Title: Mus musculus Arl5b (ADP-ribosylation factor-like protein 5B) [Q9D4P0]

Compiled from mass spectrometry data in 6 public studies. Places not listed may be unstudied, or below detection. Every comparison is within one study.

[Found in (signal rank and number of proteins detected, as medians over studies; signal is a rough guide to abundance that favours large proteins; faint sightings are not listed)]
- testis — rank 4100 of 8400 (1 study)
- embryonic fibroblasts — rank 4900 of 9000 (1 study)
- pancreas — rank 5100 of 7900 (1 study)
- colon — rank 5500 of 8800 (1 study)

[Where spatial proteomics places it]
- cytoplasm — liver

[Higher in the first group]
- mouse embryonic fibroblasts and early iPSC colonies during reprogramming with Yamanaka factors | CYLD-deficient vs wild-type, day 3 of reprogramming | 1.6x (n=3)
- mouse embryonic fibroblasts and early iPSC colonies during reprogramming with Yamanaka factors | CYLD-deficient vs wild-type, day 4 of reprogramming | 1.6x (n=3)
- mouse embryonic fibroblasts and early iPSC colonies during reprogramming with Yamanaka factors | day 3 vs day 0 of reprogramming, CYLD-deficient | quantified only in KO day 3 (n=3)